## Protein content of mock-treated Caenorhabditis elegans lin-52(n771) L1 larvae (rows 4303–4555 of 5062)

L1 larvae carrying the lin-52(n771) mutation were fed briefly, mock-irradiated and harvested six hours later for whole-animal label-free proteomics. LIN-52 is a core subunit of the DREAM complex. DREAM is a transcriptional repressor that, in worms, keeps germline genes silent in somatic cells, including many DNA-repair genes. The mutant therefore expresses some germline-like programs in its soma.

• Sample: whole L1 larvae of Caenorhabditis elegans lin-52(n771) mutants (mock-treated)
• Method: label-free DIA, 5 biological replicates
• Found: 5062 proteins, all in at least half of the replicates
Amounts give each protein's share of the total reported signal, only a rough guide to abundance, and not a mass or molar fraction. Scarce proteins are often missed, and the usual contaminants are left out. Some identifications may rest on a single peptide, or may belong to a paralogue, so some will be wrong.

rank,gene,name,share (ppm)
4303,cept-1,Choline/EthanolaminePhosphoTransferase,7.5
4304,CELE_ZC455.1,DH domain-containing protein,7.5
4305,gpa-18,"G Protein, Alpha subunit",7.5
4306,C09E8.1,Sodium-and chloride-dependent glycine transporter 2,7.5
4307,CELE_F08B6.1,BPH_3 domain-containing protein,7.4
4308,CELE_F48G7.5,ShKT domain-containing protein,7.4
4309,CELE_F21F3.6,DUF4149 domain-containing protein,7.4
4310,CELE_T09B4.2,Torsin-1B,7.4
4311,rskn-1,Putative ribosomal protein S6 kinase alpha-1,7.3
4312,CELE_K11H12.11,CUB_2 domain-containing protein,7.3
4313,mis-12,Human/fission yeast MIS (MInichromosome Stability) homolog,7.3
4314,CELE_K11H12.5,DUF4276 family protein,7.3
4315,arrd-6,ARRestin Domain protein,7.3
4316,lact-1,Beta-LACTamase domain containing,7.3
4317,C31B8.7,Glycosyltransferase family 92 protein,7.2
4318,smgl-2,ATP-dependent RNA helicase DHX34,7.2
4319,tag-243,Costars domain-containing protein,7.2
4320,oga-1,O-GlcNAc selective N-Acetyl-beta-D-glucosaminidase (O-GlcNAcase),7.2
4321,C03D6.1,Piwi domain-containing protein,7.2
4322,gln-5,GLutamiNe synthetase (Glutamate-ammonia ligase),7.2
4323,CELE_F53A10.2,Rap-GAP domain-containing protein,7.2
4324,capg-2,CAP-G condensin subunit,7.2
4325,CELE_Y53G8B.2,Acyltransferase,7.2
4326,frm-10,FERM domain (Protein4.1-ezrin-radixin-moesin) family,7.2
4327,CELE_ZK688.11,Transmembrane protein,7.2
4328,gon-14,HAT C-terminal dimerisation domain-containing protein,7.2
4329,pho-8,Intestinal acid PHOsphatase,7.1
4330,fkb-7,Peptidylprolyl isomerase,7.1
4331,comt-4,Catechol-O-MethylTransferase family,7.1
4332,mbk-2,Dual specificity tyrosine-phosphorylation-regulated kinase mbk-2,7.1
4333,CELE_F07C6.4,FERM domain-containing protein,7.1
4334,oxa-1,OXA mitochondrial inner membrane insertase homolog,7.1
4335,adpr-1,ADiPose (Drosophila obesity gene) Related,7.1
4336,bcl-11,Mammalian BCL (B cell lymphoma) gene homologs,7.1
4337,ncx-4,Na/Ca eXchangers,7
4338,wago-4,Argonaute protein wago-4,7
4339,CELE_Y39A3CL.7,Uncharacterized protein,7
4340,klu-2,KLUmpfuss related,7
4341,egl-15,Myoblast growth factor receptor egl-15,7
4342,nlp-55,Neuropeptide-Like Protein,7
4343,CELE_K04C1.2,SAM domain-containing protein,7
4344,rsy-1,Regulator of SYnapse formation,7
4345,lyst-1,LYSosomal Trafficking regulator protein,7
4346,fbxa-136,F-box A protein,7
4347,C11H1.3,RING-type E3 ubiquitin transferase,7
4348,CELE_K11D12.11,BPTI/Kunitz inhibitor domain-containing protein,6.9
4349,CELE_E01B7.2,Uncharacterized protein,6.9
4350,CELE_F27D4.6,C2H2-type domain-containing protein,6.9
4351,nhr-64,Nuclear hormone receptor family member nhr-64,6.9
4352,CELE_K11E4.2,SH2 domain-containing protein,6.9
4353,B0001.5,MABP domain-containing protein,6.9
4354,fzr-1,FiZzy Related family,6.9
4355,C44F1.1,Uncharacterized protein,6.8
4356,CELE_K01G5.10,Haloacid dehalogenase-like hydrolase domain-containing protein 3,6.8
4357,C50B6.3,DUF3452 domain-containing protein,6.8
4358,cdt-1,CDT (S. pombe CDC10 Dependent Transcript) homolog,6.8
4359,elt-6,Transcription factor elt-6,6.8
4360,oac-59,O-ACyltransferase homolog,6.8
4361,CELE_Y37E11B.7,Neuropeptide-Like Protein,6.8
4362,C11H1.7,DUF3456 domain-containing protein,6.8
4363,CELE_F13E6.2,Adenylate kinase isoenzyme 5,6.8
4364,CELE_T07A9.15,Cytochrome c oxidase assembly protein COX14,6.8
4365,CELE_F25E5.8,S39A8 protein,6.7
4366,CELE_Y66D12A.24,MARVEL domain-containing protein,6.7
4367,CELE_K01A2.4,Transmembrane protein,6.7
4368,atg-9,Autophagy-related protein 9,6.7
4369,CELE_F33G12.6,PPM-type phosphatase domain-containing protein,6.7
4370,C07E3.9,Phospholipase A(2),6.7
4371,oig-5,One IG domain,6.7
4372,trak-1,TRAK1 and TRAK2 related,6.7
4373,C09E7.7,RING-type domain-containing protein,6.7
4374,CELE_Y18D10A.16,Cytochrome c oxidase assembly factor 5,6.6
4375,spp-18,SaPosin-like Protein family,6.6
4376,cpt-6,Carnitine Palmitoyl Transferase,6.6
4377,clec-62,C-type LECtin,6.6
4378,C25H3.11,Uncharacterized protein,6.6
4379,CELE_R05A10.3,DUF148 domain-containing protein,6.6
4380,C06B8.2,Nucleotid_trans domain-containing protein,6.6
4381,C37A5.3,FIP (Fungus-Induced Protein) Related,6.5
4382,CELE_Y60A3A.8,DUF38 domain-containing protein,6.5
4383,CELE_M18.3,Asparagine synthetase domain-containing protein,6.5
4384,hpo-26,CC domain-containing protein,6.5
4385,che-2,CHE-2 protein,6.5
4386,unc-7,Innexin unc-7,6.5
4387,pdf-1,Pigment dispersing factor homolog pdf-1,6.5
4388,kcnl-1,"KCNN (Potassium K ChaNNel, calcium activated)-Like",6.5
4389,CELE_D2005.6,MARVEL domain-containing protein,6.4
4390,CELE_ZK909.6,Secreted phosphoprotein 24,6.4
4391,ttr-43,TransThyretin-Related family domain,6.4
4392,CELE_M01F1.9,Arrestin_N domain-containing protein,6.4
4393,igeg-1,"IG (Immunoglobulin), EGF and transmmembrane domain",6.4
4394,CELE_F32H5.3,FMRF-Like Peptide,6.4
4395,CELE_F15D3.6,PRELI/MSF1 domain-containing protein,6.4
4396,CELE_F27E5.7,DUF2147 domain-containing protein,6.4
4397,cpt-5,Carnitine Palmitoyl Transferase,6.3
4398,CELE_R10H10.4,DUF3149 domain-containing protein,6.3
4399,hlh-2,Helix-loop-helix protein hlh-2,6.3
4400,cyp-32a1,CYtochrome P450 family,6.2
4401,rpm-1,E3 ubiquitin-protein ligase rpm-1,6.2
4402,pals-39,Protein containing ALS2cr12 (ALS2CR12) domain,6.2
4403,B0261.7,Zf-tcix domain-containing protein,6.2
4404,rab-37,RAB family,6.2
4405,nra-3,Nicotinic Receptor Associated,6.2
4406,dpf-7,Dipeptidyl Peptidase Four (IV) family,6.2
4407,CELE_T01B6.1,Uncharacterized protein,6.2
4408,CELE_Y55F3AM.5,SPIN90/Ldb17 leucine-rich domain-containing protein,6.2
4409,C53A3.2,Phosphoglycolate phosphatase,6.2
4410,nfm-1,NeuroFibroMatosis homolog,6.2
4411,CELE_Y38H6C.20,Protein kinase domain-containing protein,6.1
4412,C07D10.5,PAP-associated domain-containing protein,6.1
4413,sod-4,Extracellular superoxide dismutase [Cu-Zn],6.1
4414,fbxa-128,F-box A protein,6.1
4415,CELE_R06C1.6,Uncharacterized protein,6.1
4416,sqv-6,Xylosyltransferase sqv-6,6.1
4417,C17B7.12,DUF19 domain-containing protein,6.1
4418,CELE_M79.2,Phospholipid/glycerol acyltransferase domain-containing protein,6.1
4419,egl-19,Voltage-dependent L-type calcium channel subunit alpha,6
4420,swp-1,Protein SWAP,6
4421,nyn-1,NYN domain ribonuclease homolog,6
4422,CELE_ZK792.4,ANK_REP_REGION domain-containing protein,6
4423,C04E6.11,RAP domain-containing protein,6
4424,rhgf-1,RHo Guanine nucleotide exchange Factor,6
4425,CELE_F08D12.3,CC domain-containing protein,6
4426,CELE_Y58A7A.1,Copper transport protein,6
4427,btb-9,BTB (Broad/complex/Tramtrack/Bric a brac) domain protein,6
4428,CELE_F43C11.9,"Enhanced Nuclear RnaI (RNAi), T. Duchaine",6
4429,parg-1,Poly(ADP-ribose) glycohydrolase 1,5.9
4430,CELE_Y59C2A.3,Trichohyalin,5.9
4431,abl-1,Tyrosine-protein kinase abl-1,5.9
4432,CELE_T19B10.5,PDZ domain-containing protein,5.9
4433,nlp-8,Neuropeptide-like protein nlp-8,5.9
4434,CELE_M04G7.1,ShKT domain-containing protein,5.9
4435,CELE_Y39A1A.20,Uncharacterized protein,5.9
4436,CELE_F13D2.1,Alpha-2-macroglobulin domain-containing protein,5.9
4437,CELE_Y94H6A.12,peptidyl-tRNA hydrolase,5.9
4438,fbxa-95,F-box A protein,5.9
4439,CELE_F33G12.3,DUF1308 domain-containing protein,5.9
4440,bed-1,BED-type zinc finger putative transcription factor,5.9
4441,ift-74,IFT (Chlamydomonas IntraFlagellar Transport) homolog,5.9
4442,smg-7,DNA/RNA-binding domain-containing protein,5.9
4443,pnc-2,Pyrazinamidase and NiCotinamidase,5.8
4444,CELE_Y46G5A.18,R3H-associated N-terminal domain-containing protein,5.8
4445,CELE_F14B8.6,Uncharacterized protein,5.8
4446,mdt-27,MeDiaTor,5.8
4447,CELE_T06D4.1,Type I restriction endonuclease subunit R,5.8
4448,CELE_T23B3.1,Movement protein,5.8
4449,ugt-24,UDP-glucuronosyltransferase,5.8
4450,hpo-15,Amine oxidase domain-containing protein,5.7
4451,pgp-12,P-GlycoProtein related,5.7
4452,CELE_F28A12.3,Protein quiver,5.7
4453,gln-6,GLutamiNe synthetase (Glutamate-ammonia ligase),5.7
4454,CELE_F21C10.10,3-hydroxyacyl-CoA dehydrogenase NAD binding domain-containing protein,5.7
4455,thk-1,Thymidine kinase,5.7
4456,CELE_F55G1.5,SLC (SoLute Carrier) homolog,5.7
4457,CELE_M28.10,Flo11 domain-containing protein,5.7
4458,CELE_ZK121.2,R3H domain-containing protein,5.7
4459,unc-9,Innexin unc-9,5.6
4460,slc-17.4,SLC (SoLute Carrier) homolog,5.6
4461,CELE_F55C12.5,SMP-LTD domain-containing protein,5.6
4462,sek-6,SAPK/ERK kinase,5.6
4463,CELE_T20D4.7,Thioredoxin domain-containing protein,5.6
4464,bus-17,Hexosyltransferase,5.6
4465,slc-17.1,SLC (SoLute Carrier) homolog,5.6
4466,CELE_K10B3.1,Small EDRK-rich factor-like N-terminal domain-containing protein,5.5
4467,CELE_ZC328.3,VASt domain-containing protein,5.5
4468,CELE_F26G1.2,DUF4316 domain-containing protein,5.5
4469,CELE_F44G4.3,Uncharacterized protein,5.5
4470,ikke-1,Inhibitor of nuclear factor kappa-B kinase epsilon subunit homolog 1,5.5
4471,cccp-1,CARD domain-containing protein,5.5
4472,CELE_T02G6.2,Uncharacterized protein,5.5
4473,zgpa-1,Zinc finger G-PAtch domain-containing protein homolog,5.5
4474,col-99,Putative cuticle collagen 99,5.5
4475,CELE_F02C12.1,ZZ-type domain-containing protein,5.5
4476,CELE_R173.3,Carboxylesterase type B domain-containing protein,5.5
4477,CELE_F22D3.6,Paracaspase,5.4
4478,ipla-2,Intracellular phospholipase A2,5.4
4479,CELE_F13E6.5,Phosphatidic acid phosphatase type 2/haloperoxidase domain-containing protein,5.4
4480,nlp-19,Neuropeptide-Like Protein,5.4
4481,C44C10.11,Rhoptry protein,5.4
4482,ugt-51,UDP-GlucuronosylTransferase,5.4
4483,gst-37,Glutathione S-Transferase,5.4
4484,CELE_ZK1067.3,Uncharacterized protein,5.4
4485,CELE_F13H10.5,glycerophosphocholine cholinephosphodiesterase,5.4
4486,arrd-13,ARRestin Domain protein,5.4
4487,ift-81,IFT (Chlamydomonas IntraFlagellar Transport) homolog,5.4
4488,CELE_R06A10.4,Protein kinase domain-containing protein,5.3
4489,grl-15,GRound-Like (Grd related),5.3
4490,CELE_T27F6.7,Uncharacterized protein,5.3
4491,lag-1,Suppressor of hairless protein homolog,5.3
4492,angl-1,ANGeL-like deadenylase,5.3
4493,CELE_F39H12.2,ANAPC4_WD40 domain-containing protein,5.3
4494,CELE_R11.2,Neuropeptide-Like Protein,5.3
4495,tag-325,WW domain-containing protein tag-325,5.3
4496,klp-18,Kinesin-like protein,5.2
4497,CELE_F53C11.4,SH2 domain-containing protein,5.2
4498,CELE_W10D9.6,Mediator of RNA polymerase II transcription subunit 21,5.2
4499,sek-3,SAPK/ERK kinase,5.2
4500,nmtn-1,NeMiTiN (Neuronal enriched MAP interacting protein) homolog,5.2
4501,CELE_T06E6.10,TIL domain-containing protein,5.2
4502,lir-2,LIR-2A protein,5.2
4503,CELE_Y45F10D.6,Abnormal cell migration protein 18-like fibronectin type I domain-containing protein,5.1
4504,C03H5.5,TPR_REGION domain-containing protein,5.1
4505,sym-4,WD repeat-containing protein 44,5.1
4506,C37A2.8,Coiled-coil domain-containing protein 174,5.1
4507,C04F12.5,Activin_recp domain-containing protein,5.1
4508,glb-15,GLoBin related,5.1
4509,CELE_T26A5.8,DNA polymerase epsilon subunit 3,5.1
4510,CELE_F10G7.9,C3H1-type domain-containing protein,5.1
4511,CELE_Y43F8B.11,T20D4.11-like domain-containing protein,5.1
4512,C14H10.2,JAKMIP_CC3 domain-containing protein,5.1
4513,CELE_ZC581.9,Protein kinase domain-containing protein,5
4514,psr-1,Bifunctional arginine demethylase and lysyl-hydroxylase psr-1,5
4515,CELE_D2030.11,Centromere/kinetochore protein zw10 homolog,5
4516,CELE_Y70C5A.3,DUF38 domain-containing protein,5
4517,CELE_E01G6.2,Uncharacterized protein,5
4518,C39D10.3,ethanolamine-phosphate cytidylyltransferase,5
4519,cki-2,CKI family (Cyclin-dependent Kinase Inhibitor),4.9
4520,zipt-2.4,"Zrt (ZRT), Irt-(IRT-) like Protein Transporter",4.9
4521,CELE_H41C03.3,Uncharacterized protein,4.9
4522,CELE_T16G1.6,CHK kinase-like domain-containing protein,4.9
4523,let-23,Receptor tyrosine-protein kinase let-23,4.9
4524,CELE_F53F1.6,Protein containing ALS2cr12 (ALS2CR12) signature,4.9
4525,scav-6,SCAVenger receptor (CD36 family) related,4.9
4526,taf-6.2,TAF (TBP-associated transcription factor) family,4.9
4527,C44B11.4,UPF0506 domain-containing protein,4.9
4528,CELE_F46H5.4,C2 DOCK-type domain-containing protein,4.9
4529,CELE_F52B5.3,Probable ATP-dependent RNA helicase spindle-E,4.8
4530,CELE_F43H9.3,Poly(A) RNA polymerase mitochondrial-like central palm domain-containing protein,4.8
4531,pgs-1,CDP-diacylglycerol--glycerol-3-phosphate 3-phosphatidyltransferase,4.8
4532,rbg-3,RaB GAP related,4.8
4533,frm-7,FERM domain (Protein4.1-ezrin-radixin-moesin) family,4.8
4534,slc-25a46,SLC (SoLute Carrier) homolog,4.8
4535,CELE_H18N23.2,Protein phosphatase 1 regulatory subunit,4.8
4536,fbxa-219,F-box A protein,4.8
4537,unc-31,Calcium-dependent secretion activator,4.7
4538,CELE_K05B2.4,Acyl-coenzyme A thioesterase 1-like,4.7
4539,C16D9.4,"Alpha-1,6-mannosyl-glycoprotein 2-beta-N-acetylglucosaminyltransferase",4.7
4540,CELE_ZK131.11,TORC_N domain-containing protein,4.7
4541,tbc-20,TBC (Tre-2/Bub2/Cdc16) domain family,4.7
4542,prx-1,PeRoXisome assembly factor,4.7
4543,tam-1,Tandem Array expression Modifier,4.7
4544,CELE_Y50D7A.1,Uncharacterized protein,4.7
4545,CELE_F35D2.3,EGF-like domain-containing protein,4.6
4546,CELE_F47G4.4,WD_REPEATS_REGION domain-containing protein,4.6
4547,CELE_F59B1.10,CHK kinase-like domain-containing protein,4.6
4548,CELE_Y45G5AM.9,Aftiphilin clathrin-binding box domain-containing protein,4.6
4549,CELE_W03G9.8,Mitotic spindle organiZing protein (MOZART) homolog,4.6
4550,CELE_F18F11.1,Peroxisomal membrane protein 4,4.6
4551,C34H4.1,Amine oxidase,4.6
4552,nhr-70,Nuclear Hormone Receptor family,4.5
4553,CELE_M199.2,Major sperm protein,4.5
4554,tank-1,Poly [ADP-ribose] polymerase tankyrase,4.5
4555,CELE_F40G9.5,Uncharacterized protein,4.4